## Rattus norvegicus Endoplasmic reticulum metallopeptidase 1 (Ermp1)

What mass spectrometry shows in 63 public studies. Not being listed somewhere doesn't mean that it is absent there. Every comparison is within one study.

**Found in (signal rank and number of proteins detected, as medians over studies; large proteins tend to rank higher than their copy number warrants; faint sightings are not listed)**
- prostate; no. 280 of 3900 (1 study)
- oligodendrocyte precursor cells; no. 310 of 3400 (1 study)
- biotube graft; no. 310 of 1600 (1 study)
- NR8383 macrophages; no. 450 of 1300 (1 study)
- R28 cells; no. 990 of 4200 (1 study)
- glomerulus; no. 1200 of 6200 (1 study)
- trigeminal ganglion; no. 1200 of 4800 (1 study)
- submandibular gland; no. 1200 of 4700 (1 study)
- NR8383 cells; no. 1100 of 3700 (2 studies, 540 to 1700)
- INS-1E cells; no. 1900 of 10000 (1 study)
- spinal cord; no. 1700 of 5500 (4 studies, 1200 to 2300)
- cochlea; no. 1000 of 2000 (1 study)
- hippocampus; no. 1900 of 6800 (4 studies, 1800 to 3100)
- nucleus accumbens; no. 1800 of 5900 (2 studies, 910 to 2700)
- RCS cells; no. 1400 of 3400 (1 study)
- INS-1 832/13 cells; no. 1400 of 3200 (1 study)
- C6 cells; no. 880 of 1300 (1 study)
- lateral septum; no. 1500 of 3800 (1 study)
- kidney; no. 1800 of 5100 (5 studies, 1500 to 2300)
- heart primordium; no. 2200 of 7200 (1 study)
- liver; no. 1700 of 3900 (6 studies, 990 to 2700)
- kidney tubules; no. 2100 of 5900 (1 study)
- spermatocytes; no. 1800 of 4300 (1 study)
- neurointermediate lobe of pituitary; no. 2400 of 7400 (2 studies, 2300 to 2600)
- INS-1 cells; no. 2100 of 5000 (1 study)
- spermatids; no. 1900 of 4200 (1 study)
- lung; no. 2100 of 5100 (3 studies, 1300 to 2100)
- spleen; no. 1500 of 2600 (1 study)
- skeletal muscle; no. 1900 of 3400 (1 study)
- Sertoli cells; no. 2200 of 4400 (1 study)
- testis; no. 1800 of 3000 (4 studies, 1700 to 2700)
- PC12 cells; no. 2000 of 3600 (1 study)
- primitive heart tube; no. 2900 of 7100 (1 study)
- cardiomyocytes; no. 2300 of 4200 (2 studies, 2100 to 2500)
- cardiac fibroblasts; no. 1900 of 2800 (1 study)
- frontal cortex; no. 2700 of 5800 (2 studies, 1900 to 3500)
- cultured neuronal cells; no. 3000 of 6300 (1 study)
- heart left ventricle; no. 2300 of 3900 (1 study)
- brain; no. 2300 of 3600 (4 studies, 1800 to 2700)
- atrial cardiomyocytes; no. 2500 of 4400 (1 study)
- cortical neurons; no. 2600 of 4700 (1 study)
- thymus; no. 2400 of 3800 (1 study)
- cerebellar white matter; no. 2800 of 4900 (1 study)
- heart; no. 2700 of 4600 (5 studies, 1600 to 3100)
- medial prefrontal cortex; no. 2800 of 4500 (1 study)
- cerebellum molecular layer; no. 3100 of 5100 (1 study)
- left ventricle; no. 3400 of 5400 (1 study)
- right atrium; no. 3700 of 5700 (1 study)
- left atrium; no. 3800 of 5600 (1 study)
- bone marrow mesenchymal stromal cells; no. 4700 of 7300 (1 study)

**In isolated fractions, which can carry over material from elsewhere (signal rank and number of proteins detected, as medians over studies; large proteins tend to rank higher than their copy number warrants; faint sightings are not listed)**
- L6 myoblasts, membranes; no. 520 of 6200 (1 study)
- INS-1E cells, membranes; no. 1100 of 9300 (1 study)
- INS-1E cells, nucleus; no. 2500 of 9300 (1 study)

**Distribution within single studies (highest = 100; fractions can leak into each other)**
- fractions of INS-1E cells: membranes 100, whole 55, nucleus 38

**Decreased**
- 3 days of differentiation vs undifferentiated myoblasts [membrane-enriched fraction of rat L6 myoblast cell line differentiated into myotubes]: 1.5-fold (n=3)
- 7-day myotubes vs undifferentiated myoblasts [membrane-enriched fraction of rat L6 myoblast cell line differentiated into myotubes]: 1.8-fold (n=3)

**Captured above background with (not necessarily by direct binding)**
- UV crosslinking vs no UV, after pacSph labelling [streptavidin pull-downs of pacSph-labelled sphingolipid-protein complexes from Sgpl1-knockout rat Ins1E cells]: 3-fold (n=4, technical repeats)

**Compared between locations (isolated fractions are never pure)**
- nucleus vs total lysate [Rattus norvegicus INS-1E cells]: 1.5-fold lower (n=3)
- tubules vs glomeruli, after ex vivo perifusion [Rattus norvegicus]: 2.7-fold lower (n=3)